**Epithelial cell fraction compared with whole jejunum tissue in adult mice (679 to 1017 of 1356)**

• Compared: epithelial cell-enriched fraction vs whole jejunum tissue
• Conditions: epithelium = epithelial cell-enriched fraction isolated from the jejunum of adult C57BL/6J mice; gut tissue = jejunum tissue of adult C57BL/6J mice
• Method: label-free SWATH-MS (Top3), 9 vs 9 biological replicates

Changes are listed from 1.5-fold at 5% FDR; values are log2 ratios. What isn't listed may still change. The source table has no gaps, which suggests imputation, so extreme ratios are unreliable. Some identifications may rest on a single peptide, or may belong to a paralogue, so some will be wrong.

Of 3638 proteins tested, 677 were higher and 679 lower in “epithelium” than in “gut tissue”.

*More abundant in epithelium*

| gene name | name | log2 ratio | consistent replicates |
| --- | --- | --- | --- |
| Nmes1 | Normal mucosa of esophagus-specific gene 1 protein | +0.9 | 9/9 |
| Smim24 | Small integral membrane protein 24 | +0.8 | 9/9 |
| Ctnnb1 | Catenin beta-1 | +0.8 | 9/9 |
| Echdc2 | Enoyl-CoA hydratase domain-containing protein 2, mitochondrial | +0.8 | 9/9 |
| Hspd1 | 60 kDa heat shock protein, mitochondrial | +0.8 | 9/9 |
| Rbbp5 | Retinoblastoma-binding protein 5 | +0.8 | 8/9 |
| Tspan8 | Tetraspanin-8 | +0.8 | 9/9 |
| Oas1a | 2'-5'-oligoadenylate synthase 1A | +0.8 | 9/9 |
| Echs1 | Enoyl-CoA hydratase, mitochondrial | +0.8 | 9/9 |
| Suclg1 | Succinate--CoA ligase [ADP/GDP-forming] subunit alpha, mitochondrial | +0.8 | 9/9 |
| Marchf5 | E3 ubiquitin-protein ligase MARCHF5 | +0.8 | 9/9 |
| Tmem120a | Transmembrane protein 120A | +0.8 | 8/9 |
| Acsf2 | Medium-chain acyl-CoA ligase ACSF2, mitochondrial | +0.8 | 9/9 |
| Dgat1 | Diacylglycerol O-acyltransferase 1 | +0.8 | 8/9 |
| Npc2 | NPC intracellular cholesterol transporter 2 | +0.8 | 9/9 |
| Mtarc2 | Mitochondrial amidoxime reducing component 2 | +0.8 | 8/9 |
| Epb41l3 | Band 4.1-like protein 3 | +0.8 | 9/9 |
| Endog | Endonuclease G, mitochondrial | +0.8 | 9/9 |
| Fam3c | Protein FAM3C | +0.8 | 9/9 |
| Cept1 | Choline/ethanolaminephosphotransferase 1 | +0.8 | 8/9 |
| Cpt2 | Carnitine O-palmitoyltransferase 2, mitochondrial | +0.8 | 9/9 |
| Vwa8 | von Willebrand factor A domain-containing protein 8 | +0.8 | 9/9 |
| Mcat | Malonyl-CoA-acyl carrier protein transacylase, mitochondrial | +0.8 | 8/9 |
| Abhd12 | Lysophosphatidylserine lipase ABHD12 | +0.8 | 9/9 |
| Slc25a13 | Electrogenic aspartate/glutamate antiporter SLC25A13, mitochondrial | +0.8 | 9/9 |
| Ppif | Peptidyl-prolyl cis-trans isomerase F, mitochondrial | +0.8 | 9/9 |
| Arhgef40 | Rho guanine nucleotide exchange factor 40 | +0.8 | 8/9 |
| Rhot2 | Mitochondrial Rho GTPase 2 | +0.8 | 9/9 |
| Ptges2 | Prostaglandin E synthase 2 | +0.8 | 9/9 |
| B2m | Beta-2-microglobulin | +0.8 | 9/9 |
| Sqor | Sulfide:quinone oxidoreductase, mitochondrial | +0.8 | 9/9 |
| Nup43 | Nucleoporin Nup43 | +0.8 | 9/9 |
| Atp5f1d | ATP synthase F(1) complex subunit delta, mitochondrial | +0.8 | 9/9 |
| Cgref1 | Cell growth regulator with EF hand domain protein 1 | +0.8 | 9/9 |
| Mrps15 | Small ribosomal subunit protein uS15m | +0.8 | 9/9 |
| Reep6 | Receptor expression-enhancing protein 6 | +0.8 | 9/9 |
| Mpdu1 | Mannose-P-dolichol utilization defect 1 protein | +0.8 | 9/9 |
| Amacr | Alpha-methylacyl-CoA racemase | +0.8 | 9/9 |
| Gfm2 | Ribosome-releasing factor 2, mitochondrial | +0.8 | 9/9 |
| Fmo4 | Dimethylaniline monooxygenase [N-oxide-forming] 4 | +0.8 | 9/9 |
| Ak2 | Adenylate kinase 2, mitochondrial | +0.8 | 9/9 |
| Aco2 | Aconitate hydratase, mitochondrial | +0.8 | 9/9 |
| Mycbp2 | E3 ubiquitin-protein ligase MYCBP2 | +0.8 | 9/9 |
| Nhlrc3 | NHL repeat-containing protein 3 | +0.8 | 9/9 |
| Clic5 | Chloride intracellular channel protein 5 | +0.8 | 9/9 |
| Siae | Sialate O-acetylesterase | +0.8 | 9/9 |
| Uqcrfs1 | Cytochrome b-c1 complex subunit Rieske, mitochondrial | +0.8 | 9/9 |
| Acadvl | Very long-chain specific acyl-CoA dehydrogenase, mitochondrial | +0.8 | 9/9 |
| Cldn7 | Claudin-7 | +0.8 | 9/9 |
| L2hgdh | L-2-hydroxyglutarate dehydrogenase, mitochondrial | +0.8 | 9/9 |
| Cubn | Cubilin | +0.8 | 9/9 |
| Ndufv3 | NADH dehydrogenase [ubiquinone] flavoprotein 3, mitochondrial | +0.8 | 9/9 |
| Ctsc | Dipeptidyl peptidase 1 | +0.8 | 9/9 |
| Myo7a | Unconventional myosin-VIIa | +0.8 | 9/9 |
| Mtco2 | Cytochrome c oxidase subunit 2 | +0.8 | 9/9 |
| Cox5b | Cytochrome c oxidase subunit 5B, mitochondrial | +0.8 | 9/9 |
| Vdac2 | Non-selective voltage-gated ion channel VDAC2 | +0.8 | 9/9 |
| Jup | Junction plakoglobin | +0.8 | 9/9 |
| Ptcd3 | Small ribosomal subunit protein mS39 | +0.8 | 9/9 |
| Xpot | Exportin-T | +0.8 | 8/9 |
| Atp5pd | ATP synthase peripheral stalk subunit d, mitochondrial | +0.8 | 9/9 |
| Trpm4 | Transient receptor potential cation channel subfamily M member 4 | +0.8 | 9/9 |
| Myo1d | Unconventional myosin-Id | +0.8 | 8/9 |
| Etfa | Electron transfer flavoprotein subunit alpha, mitochondrial | +0.8 | 9/9 |
| Isoc2b | Isochorismatase domain-containing protein 2B | +0.8 | 9/9 |
| Glmp | Glycosylated lysosomal membrane protein | +0.8 | 9/9 |
| Prodh | Proline dehydrogenase 1, mitochondrial | +0.8 | 9/9 |
| Sel1l | Protein sel-1 homolog 1 | +0.8 | 9/9 |
| Clca1 | Calcium-activated chloride channel regulator 1 | +0.8 | 9/9 |
| Pigs | GPI-anchor transamidase component PIGS | +0.8 | 9/9 |
| Trappc5 | Trafficking protein particle complex subunit 5 | +0.8 | 9/9 |
| Alkbh5 | RNA demethylase ALKBH5 | +0.8 | 8/9 |
| Ndufs2 | NADH dehydrogenase [ubiquinone] iron-sulfur protein 2, mitochondrial | +0.8 | 9/9 |
| Pof1b | Protein POF1B | +0.8 | 9/9 |
| Mrps18b | Small ribosomal subunit protein mS40 | +0.8 | 9/9 |
| Mrpl48 | Large ribosomal subunit protein mL48 | +0.8 | 8/9 |
| Mrps22 | Small ribosomal subunit protein mS22 | +0.8 | 9/9 |
| Fam136a | Protein FAM136A | +0.8 | 9/9 |
| Ccdc171 | Coiled-coil domain-containing protein 171 | +0.8 | 9/9 |
| Atp6v0a2 | V-type proton ATPase 116 kDa subunit a 2 | +0.8 | 9/9 |
| Hnrnph2 | Heterogeneous nuclear ribonucleoprotein H2 | +0.8 | 9/9 |
| Mmut | Methylmalonyl-CoA mutase, mitochondrial | +0.8 | 9/9 |
| Ctnna1 | Catenin alpha-1 | +0.8 | 9/9 |
| Yipf3 | Protein YIPF3 | +0.8 | 9/9 |
| Mix23 | Protein MIX23 | +0.8 | 9/9 |
| Gnb1 | Guanine nucleotide-binding protein G(I)/G(S)/G(T) subunit beta-1 | +0.8 | 9/9 |
| Hsd11b2 | 11-beta-hydroxysteroid dehydrogenase type 2 | +0.8 | 8/9 |
| Mgat4a | Alpha-1,3-mannosyl-glycoprotein 4-beta-N-acetylglucosaminyltransferase A | +0.8 | 9/9 |
| Ndufs1 | NADH-ubiquinone oxidoreductase 75 kDa subunit, mitochondrial | +0.8 | 9/9 |
| Plec | Plectin | +0.8 | 9/9 |
| B4galnt1 | Beta-1,4 N-acetylgalactosaminyltransferase 1 | +0.8 | 9/9 |
| Rap2b | Ras-related protein Rap-2b | +0.8 | 7/9 |
| Mrps21 | Small ribosomal subunit protein bS21m | +0.8 | 8/9 |
| Acads | Short-chain specific acyl-CoA dehydrogenase, mitochondrial | +0.8 | 9/9 |
| Gstk1 | Glutathione S-transferase kappa 1 | +0.8 | 9/9 |
| Erp44 | Endoplasmic reticulum resident protein 44 | +0.8 | 9/9 |
| Atp5pf | ATP synthase peripheral stalk subunit F6, mitochondrial | +0.8 | 9/9 |
| Cldn3 | Claudin-3 | +0.8 | 9/9 |
| Vapa | Vesicle-associated membrane protein-associated protein A | +0.8 | 8/9 |
| Ndufv2 | NADH dehydrogenase [ubiquinone] flavoprotein 2, mitochondrial | +0.8 | 9/9 |
| Arl6ip1 | ADP-ribosylation factor-like protein 6-interacting protein 1 | +0.8 | 9/9 |
| Clpx | ATP-dependent clpX-like chaperone, mitochondrial | +0.8 | 9/9 |
| Ndufa2 | NADH dehydrogenase [ubiquinone] 1 alpha subcomplex subunit 2 | +0.8 | 9/9 |
| Pdzd11 | PDZ domain-containing protein 11 | +0.8 | 9/9 |
| Mrpl15 | Large ribosomal subunit protein uL15m | +0.8 | 8/9 |
| Reg3g | Regenerating islet-derived protein 3-gamma | +0.8 | 9/9 |
| Ndufa8 | NADH dehydrogenase [ubiquinone] 1 alpha subcomplex subunit 8 | +0.8 | 9/9 |
| Galns | N-acetylgalactosamine-6-sulfatase | +0.8 | 9/9 |
| Etfb | Electron transfer flavoprotein subunit beta | +0.8 | 9/9 |
| Ddost | Dolichyl-diphosphooligosaccharide--protein glycosyltransferase 48 kDa subunit | +0.8 | 9/9 |
| Exoc3l4 | Exocyst complex component 3-like protein 4 | +0.8 | 8/9 |
| Samm50 | Sorting and assembly machinery component 50 homolog | +0.8 | 9/9 |
| Fdx1 | Adrenodoxin, mitochondrial | +0.8 | 9/9 |
| Rtn4ip1 | NAD(P)H oxidoreductase RTN4IP1, mitochondrial | +0.8 | 9/9 |
| Lamp1 | Lysosome-associated membrane glycoprotein 1 | +0.8 | 9/9 |
| Vdac1 | Non-selective voltage-gated ion channel VDAC1 | +0.7 | 9/9 |
| Cnih4 | Protein cornichon homolog 4 | +0.7 | 9/9 |
| Prkcsh | Glucosidase 2 subunit beta | +0.7 | 9/9 |
| Tjp2 | Tight junction protein 2 | +0.7 | 9/9 |
| Eral1 | GTPase Era, mitochondrial | +0.7 | 9/9 |
| Nol11 | Nucleolar protein 11 | +0.7 | 9/9 |
| Erap1 | Endoplasmic reticulum aminopeptidase 1 | +0.7 | 9/9 |
| Lclat1 | Lysocardiolipin acyltransferase 1 | +0.7 | 8/9 |
| Tmco1 | Calcium load-activated calcium channel | +0.7 | 8/9 |
| Atp13a1 | Endoplasmic reticulum transmembrane helix translocase | +0.7 | 9/9 |
| Sdf2 | Stromal cell-derived factor 2 | +0.7 | 8/9 |
| Gna13 | Guanine nucleotide-binding protein subunit alpha-13 | +0.7 | 9/9 |
| Ncstn | Nicastrin | +0.7 | 9/9 |
| Timm13 | Mitochondrial import inner membrane translocase subunit Tim13 | +0.7 | 9/9 |
| Gdpd1 | Lysophospholipase D GDPD1 | +0.7 | 9/9 |
| Slc4a4 | Electrogenic sodium bicarbonate cotransporter 1 | +0.7 | 9/9 |
| Mrpl27 | Large ribosomal subunit protein bL27m | +0.7 | 9/9 |
| Tm6sf2 | Transmembrane 6 superfamily member 2 | +0.7 | 8/9 |
| Fxr1 | RNA-binding protein FXR1 | +0.7 | 8/9 |
| Etfdh | Electron transfer flavoprotein-ubiquinone oxidoreductase, mitochondrial | +0.7 | 9/9 |
| Mrps2 | Small ribosomal subunit protein uS2m | +0.7 | 9/9 |
| Cyc1 | Cytochrome c1, heme protein, mitochondrial | +0.7 | 9/9 |
| Calr | Calreticulin | +0.7 | 9/9 |
| Tom1l2 | TOM1-like protein 2 | +0.7 | 9/9 |
| Sgpl1 | Sphingosine-1-phosphate lyase 1 | +0.7 | 8/9 |
| Mfn1 | Mitofusin-1 | +0.7 | 9/9 |
| Mrpl39 | Large ribosomal subunit protein mL39 | +0.7 | 9/9 |
| Rabl3 | Rab-like protein 3 | +0.7 | 9/9 |
| Mrpl58 | Large ribosomal subunit protein mL62 | +0.7 | 7/9 |
| Ctsz | Cathepsin Z | +0.7 | 9/9 |
| Atp2b1 | Plasma membrane calcium-transporting ATPase 1 | +0.7 | 9/9 |
| Slc7a8 | Large neutral amino acids transporter small subunit 2 | +0.7 | 8/9 |
| Rars2 | Probable arginine--tRNA ligase, mitochondrial | +0.7 | 9/9 |
| Naaa | N-acylethanolamine-hydrolyzing acid amidase | +0.7 | 8/9 |
| Scpep1 | Retinoid-inducible serine carboxypeptidase | +0.7 | 9/9 |
| Ap2a2 | AP-2 complex subunit alpha-2 | +0.7 | 9/9 |
| Aga | N(4)-(beta-N-acetylglucosaminyl)-L-asparaginase | +0.7 | 9/9 |
| Abat | 4-aminobutyrate aminotransferase, mitochondrial | +0.7 | 9/9 |
| Prpf40a | Pre-mRNA-processing factor 40 homolog A | +0.7 | 9/9 |
| Ndufa11 | NADH dehydrogenase [ubiquinone] 1 alpha subcomplex subunit 11 | +0.7 | 9/9 |
| Slc25a3 | Solute carrier family 25 member 3 | +0.7 | 9/9 |
| Pdia3 | Protein disulfide-isomerase A3 | +0.7 | 9/9 |
| Timm10b | Mitochondrial import inner membrane translocase subunit Tim10 B | +0.7 | 9/9 |
| Strn | Striatin | +0.7 | 9/9 |
| Lrrc59 | Leucine-rich repeat-containing protein 59 | +0.7 | 8/9 |
| Lman2 | Vesicular integral-membrane protein VIP36 | +0.7 | 7/9 |
| Tmem14c | Transmembrane protein 14C | +0.7 | 7/9 |
| Mtco1 | Cytochrome c oxidase subunit 1 | +0.7 | 7/9 |
| Zmpste24 | CAAX prenyl protease 1 homolog | +0.7 | 9/9 |
| Mrps7 | Small ribosomal subunit protein uS7m | +0.7 | 9/9 |
| Dhcr7 | 7-dehydrocholesterol reductase | +0.7 | 8/9 |
| Ostc | Oligosaccharyltransferase complex subunit OSTC | +0.7 | 8/9 |
| Tjp3 | Tight junction protein ZO-3 | +0.7 | 9/9 |
| Apoa1 | Apolipoprotein A-I | +0.7 | 7/9 |

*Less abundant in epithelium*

| gene name | protein | log2 ratio | consistent replicates |
| --- | --- | --- | --- |
| Ahsa1 | Activator of 90 kDa heat shock protein ATPase homolog 1 | -0.9 | 9/9 |
| Ampd2 | AMP deaminase 2 | -0.9 | 9/9 |
| Glo1 | Lactoylglutathione lyase | -0.9 | 9/9 |
| Rpap3 | RNA polymerase II-associated protein 3 | -0.9 | 8/9 |
| Cotl1 | Coactosin-like protein | -0.9 | 9/9 |
| Ear1 | Eosinophil cationic protein 1 | -0.9 | 9/9 |
| Rdx | Radixin | -0.9 | 9/9 |
| Hsp90ab1 | Heat shock protein HSP 90-beta | -0.9 | 9/9 |
| Ube2v1 | Ubiquitin-conjugating enzyme E2 variant 1 | -0.9 | 9/9 |
| Tars3 | Threonine--tRNA ligase 2, cytoplasmic | -0.9 | 9/9 |
| Serbp1 | SERPINE1 mRNA-binding protein 1 | -0.9 | 9/9 |
| Smurf1 | E3 ubiquitin-protein ligase SMURF1 | -0.9 | 9/9 |
| Znf706 | Zinc finger protein 706 | -0.9 | 9/9 |
| Mcm2 | DNA replication licensing factor MCM2 | -0.9 | 9/9 |
| Rac2 | Ras-related C3 botulinum toxin substrate 2 | -0.9 | 9/9 |
| Psmd5 | 26S proteasome non-ATPase regulatory subunit 5 | -0.9 | 9/9 |
| Vasp | Vasodilator-stimulated phosphoprotein | -0.9 | 9/9 |
| Stk24 | Serine/threonine-protein kinase 24 | -0.9 | 9/9 |
| Capns1 | Calpain small subunit 1 | -0.9 | 9/9 |
| Pgk1 | Phosphoglycerate kinase 1 | -0.9 | 9/9 |
| Ptgr1 | Prostaglandin reductase 1 | -0.9 | 9/9 |
| Fhl2 | Four and a half LIM domains protein 2 | -0.9 | 9/9 |
| Srp68 | Signal recognition particle subunit SRP68 | -0.9 | 9/9 |
| Prdm16 | Histone-lysine N-methyltransferase PRDM16 | -0.9 | 9/9 |
| Fgfbp1 | Fibroblast growth factor-binding protein 1 | -0.9 | 8/9 |
| Ppp3ca | Protein phosphatase 3 catalytic subunit alpha | -0.9 | 9/9 |
| Pgam1 | Phosphoglycerate mutase 1 | -0.9 | 9/9 |
| Dnajc9 | DnaJ homolog subfamily C member 9 | -0.9 | 9/9 |
| Czib | CXXC motif containing zinc binding protein | -0.9 | 9/9 |
| Hook3 | Protein Hook homolog 3 | -0.9 | 9/9 |
| Ppp1r12c | Protein phosphatase 1 regulatory subunit 12C | -0.9 | 9/9 |
| Nutf2 | Nuclear transport factor 2 | -0.9 | 9/9 |
| Exosc7 | Exosome complex exonuclease RRP42 | -0.9 | 9/9 |
| Lrrc40 | Leucine-rich repeat-containing protein 40 | -0.9 | 9/9 |
| Tsn | Translin | -0.9 | 9/9 |
| Isyna1 | Inositol-3-phosphate synthase 1 | -0.9 | 9/9 |
| Cfdp1 | Craniofacial development protein 1 | -0.9 | 9/9 |
| Arrb2 | Beta-arrestin-2 | -0.9 | 9/9 |
| Ssu72 | RNA polymerase II subunit A C-terminal domain phosphatase SSU72 | -0.9 | 8/9 |
| Poglut2 | Protein O-glucosyltransferase 2 | -0.9 | 8/9 |
| Ranbp3 | Ran-binding protein 3 | -0.9 | 9/9 |
| Usp5 | Ubiquitin carboxyl-terminal hydrolase 5 | -0.9 | 9/9 |
| Eif4b | Eukaryotic translation initiation factor 4B | -0.9 | 9/9 |
| Nhlrc2 | NHL repeat-containing protein 2 | -0.9 | 9/9 |
| Fam98b | Protein FAM98B | -0.9 | 9/9 |
| Septin7 | Septin-7 | -0.9 | 9/9 |
| Pds5a | Sister chromatid cohesion protein PDS5 homolog A | -0.9 | 9/9 |
| Mt2 | Metallothionein-2 | -0.9 | 8/9 |
| Tubb6 | Tubulin beta-6 chain | -0.9 | 9/9 |
| Stk39 | STE20/SPS1-related proline-alanine-rich protein kinase | -0.9 | 9/9 |
| Flot1 | Flotillin-1 | -0.9 | 9/9 |
| Csrp2 | Cysteine and glycine-rich protein 2 | -0.9 | 9/9 |
| Gstt3 | Glutathione S-transferase theta-3 | -0.9 | 9/9 |
| Fabp5 | Fatty acid-binding protein 5 | -0.9 | 9/9 |
| Pfn1 | Profilin-1 | -0.9 | 8/9 |
| Etf1 | Eukaryotic peptide chain release factor subunit 1 | -0.9 | 9/9 |
| Rps13 | Small ribosomal subunit protein uS15 | -0.9 | 9/9 |
| Dynll1 | Dynein light chain 1, cytoplasmic | -0.9 | 9/9 |
| Npepl1 | Probable aminopeptidase NPEPL1 | -0.9 | 9/9 |
| Myo1c | Unconventional myosin-Ic | -0.9 | 9/9 |
| Eif4h | Eukaryotic translation initiation factor 4H | -0.9 | 9/9 |
| Eif5a | Eukaryotic translation initiation factor 5A-1 | -0.9 | 9/9 |
| Gdi1 | Rab GDP dissociation inhibitor alpha | -0.8 | 9/9 |
| Gpatch8 | G patch domain-containing protein 8 | -0.8 | 9/9 |
| Phpt1 | 14 kDa phosphohistidine phosphatase | -0.8 | 9/9 |
| Pfdn6 | Prefoldin subunit 6 | -0.8 | 9/9 |
| Rack1 | Small ribosomal subunit protein RACK1 | -0.8 | 9/9 |
| Acp1 | Low molecular weight phosphotyrosine protein phosphatase | -0.8 | 9/9 |
| Eif3e | Eukaryotic translation initiation factor 3 subunit E | -0.8 | 9/9 |
| Adissp | Adipose-secreted signaling protein | -0.8 | 9/9 |
| Rps18 | Small ribosomal subunit protein uS13 | -0.8 | 9/9 |
| Txnl1 | Thioredoxin-like protein 1 | -0.8 | 9/9 |
| Hdhd2 | Haloacid dehalogenase-like hydrolase domain-containing protein 2 | -0.8 | 9/9 |
| Irf3 | Interferon regulatory factor 3 | -0.8 | 9/9 |
| Rabif | Guanine nucleotide exchange factor MSS4 | -0.8 | 9/9 |
| Abcf1 | ATP-binding cassette sub-family F member 1 | -0.8 | 9/9 |
| Vps25 | Vacuolar protein-sorting-associated protein 25 | -0.8 | 9/9 |
| Lypla2 | Acyl-protein thioesterase 2 | -0.8 | 9/9 |
| Psme2 | Proteasome activator complex subunit 2 | -0.8 | 9/9 |
| Rbbp9 | Serine hydrolase RBBP9 | -0.8 | 9/9 |
| Hint1 | Adenosine 5'-monophosphoramidase HINT1 | -0.8 | 9/9 |
| Ddah2 | Putative hydrolase DDAH2 | -0.8 | 9/9 |
| Clps | Colipase | -0.8 | 8/9 |
| Sbds | Ribosome maturation protein SBDS | -0.8 | 9/9 |
| Usp7 | Ubiquitin carboxyl-terminal hydrolase 7 | -0.8 | 9/9 |
| Cse1l | Exportin-2 | -0.8 | 9/9 |
| Mcam | Cell surface glycoprotein MUC18 | -0.8 | 9/9 |
| Impa1 | Inositol monophosphatase 1 | -0.8 | 9/9 |
| Adh5 | Alcohol dehydrogenase class-3 | -0.8 | 9/9 |
| Trip10 | Cdc42-interacting protein 4 | -0.8 | 9/9 |
| Gfus | GDP-L-fucose synthase | -0.8 | 9/9 |
| Rps20 | Small ribosomal subunit protein uS10 | -0.8 | 9/9 |
| Cct4 | T-complex protein 1 subunit delta | -0.8 | 9/9 |
| Fdps | Farnesyl pyrophosphate synthase | -0.8 | 9/9 |
| Nae1 | NEDD8-activating enzyme E1 regulatory subunit | -0.8 | 9/9 |
| S100a13 | Protein S100-A13 | -0.8 | 9/9 |
| Igkc | Immunoglobulin kappa constant | -0.8 | 9/9 |
| Uba2 | SUMO-activating enzyme subunit 2 | -0.8 | 9/9 |
| Lzic | Protein LZIC | -0.8 | 9/9 |
| Ptges3 | Prostaglandin E synthase 3 | -0.8 | 9/9 |
| Ap3b1 | AP-3 complex subunit beta-1 | -0.8 | 9/9 |
| Mcm7 | DNA replication licensing factor MCM7 | -0.8 | 9/9 |
| Rbx1 | E3 ubiquitin-protein ligase RBX1 | -0.8 | 8/9 |
| Tubb4b | Tubulin beta-4B chain | -0.8 | 9/9 |
| Ywhaz | 14-3-3 protein zeta/delta | -0.8 | 9/9 |
| Psma7 | Proteasome subunit alpha type-7 | -0.8 | 9/9 |
| Tns3 | Tensin-3 | -0.8 | 9/9 |
| Mapre1 | Microtubule-associated protein RP/EB family member 1 | -0.8 | 9/9 |
| Nucks1 | Nuclear ubiquitous casein and cyclin-dependent kinase substrate 1 | -0.8 | 8/9 |
| Bcam | Basal cell adhesion molecule | -0.8 | 9/9 |
| Eef2 | Elongation factor 2 | -0.8 | 9/9 |
| Osbpl9 | Oxysterol-binding protein-related protein 9 | -0.8 | 8/9 |
| Rps5 | Small ribosomal subunit protein uS7 | -0.8 | 9/9 |
| Mcm5 | DNA replication licensing factor MCM5 | -0.8 | 9/9 |
| Fkbp3 | Peptidyl-prolyl cis-trans isomerase FKBP3 | -0.8 | 9/9 |
| Rap1b | Ras-related protein Rap-1b | -0.8 | 9/9 |
| Enoph1 | Enolase-phosphatase E1 | -0.8 | 7/9 |
| Sun2 | SUN domain-containing protein 2 | -0.8 | 7/9 |
| Hells | Lymphocyte-specific helicase | -0.8 | 8/9 |
| Elob | Elongin-B | -0.8 | 9/9 |
| Map2k2 | Dual specificity mitogen-activated protein kinase kinase 2 | -0.8 | 9/9 |
| Nme2 | Nucleoside diphosphate kinase B | -0.8 | 9/9 |
| Smyd5 | Protein-lysine N-trimethyltransferase SMYD5 | -0.8 | 9/9 |
| Itpa | Inosine triphosphate pyrophosphatase | -0.8 | 9/9 |
| Pfdn2 | Prefoldin subunit 2 | -0.8 | 9/9 |
| Ppid | Peptidyl-prolyl cis-trans isomerase D | -0.8 | 9/9 |
| Csad | Cysteine sulfinic acid decarboxylase | -0.8 | 9/9 |
| Crkl | Crk-like protein | -0.8 | 8/9 |
| Ndrg2 | Protein NDRG2 | -0.8 | 9/9 |
| Fhl3 | Four and a half LIM domains protein 3 | -0.8 | 9/9 |
| Snf8 | Vacuolar-sorting protein SNF8 | -0.8 | 9/9 |
| Gstp1 | Glutathione S-transferase P 1 | -0.8 | 7/9 |
| Cnn2 | Calponin-2 | -0.8 | 9/9 |
| Hbb-b1 | Hemoglobin subunit beta-1 | -0.8 | 9/9 |
| Anp32b | Acidic leucine-rich nuclear phosphoprotein 32 family member B | -0.8 | 9/9 |
| Farsb | Phenylalanine--tRNA ligase beta subunit | -0.8 | 9/9 |
| Fkbp8 | Peptidyl-prolyl cis-trans isomerase FKBP8 | -0.8 | 9/9 |
| Cluh | Clustered mitochondria protein homolog | -0.8 | 9/9 |
| Map1s | Microtubule-associated protein 1S | -0.8 | 8/9 |
| Mdp1 | Magnesium-dependent phosphatase 1 | -0.8 | 9/9 |
| Glul | Glutamine synthetase | -0.8 | 8/9 |
| Impa2 | Inositol monophosphatase 2 | -0.8 | 9/9 |
| Celf2 | CUGBP Elav-like family member 2 | -0.8 | 9/9 |
| Cct3 | T-complex protein 1 subunit gamma | -0.7 | 9/9 |
| Mat2b | Methionine adenosyltransferase 2 subunit beta | -0.7 | 8/9 |
| Eif2b1 | Translation initiation factor eIF2B subunit alpha | -0.7 | 9/9 |
| Cul2 | Cullin-2 | -0.7 | 9/9 |
| Parp1 | Poly [ADP-ribose] polymerase 1 | -0.7 | 9/9 |
| St13 | Hsc70-interacting protein | -0.7 | 9/9 |
| Eif3f | Eukaryotic translation initiation factor 3 subunit F | -0.7 | 9/9 |
| Hspa14 | Heat shock 70 kDa protein 14 | -0.7 | 9/9 |
| Ikbkg | NF-kappa-B essential modulator | -0.7 | 9/9 |
| Txn | Thioredoxin | -0.7 | 7/9 |
| Pfdn5 | Prefoldin subunit 5 | -0.7 | 9/9 |
| Iah1 | Isoamyl acetate-hydrolyzing esterase 1 homolog | -0.7 | 9/9 |
| Gsn | Gelsolin | -0.7 | 9/9 |
| Atg3 | Ubiquitin-like-conjugating enzyme ATG3 | -0.7 | 9/9 |
| Pgm3 | Phosphoacetylglucosamine mutase | -0.7 | 9/9 |
| Egfr | Epidermal growth factor receptor | -0.7 | 9/9 |
| Itgav | Integrin alpha-V | -0.7 | 9/9 |
| Ccdc6 | Coiled-coil domain-containing protein 6 | -0.7 | 9/9 |
| Cc2d1b | Coiled-coil and C2 domain-containing protein 1B | -0.7 | 9/9 |
| Engase | Cytosolic endo-beta-N-acetylglucosaminidase | -0.7 | 9/9 |
| Clic4 | Chloride intracellular channel protein 4 | -0.7 | 9/9 |
| Dcaf7 | DDB1- and CUL4-associated factor 7 | -0.7 | 8/9 |
| Snd1 | Staphylococcal nuclease domain-containing protein 1 | -0.7 | 9/9 |
| Mettl13 | eEF1A lysine and N-terminal methyltransferase | -0.7 | 9/9 |
| Tmsb4x | Thymosin beta-4 | -0.7 | 9/9 |
| Cand1 | Cullin-associated NEDD8-dissociated protein 1 | -0.7 | 9/9 |
| Znf593 | Zinc finger protein 593 | -0.7 | 8/9 |